TGGT1_280710 (Proteasome subunit beta) in Toxoplasma gondii

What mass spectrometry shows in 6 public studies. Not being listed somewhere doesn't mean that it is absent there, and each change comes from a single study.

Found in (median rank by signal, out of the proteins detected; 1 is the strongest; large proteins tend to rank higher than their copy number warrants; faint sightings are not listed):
  cultured cells [no. 460 of 2600 (1 study)]
  tachyzoites [no. 780 of 4400 (3 studies, 460 to 1500)]

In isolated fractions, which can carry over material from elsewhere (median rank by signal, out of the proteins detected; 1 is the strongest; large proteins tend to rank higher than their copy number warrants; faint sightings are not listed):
  tachyzoites, vesicle-depleted supernatant [no. 140 of 510 (1 study)]

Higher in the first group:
  cultured human cells; Toxoplasma gondii infection vs uninfected: quantified only in infected (n=6)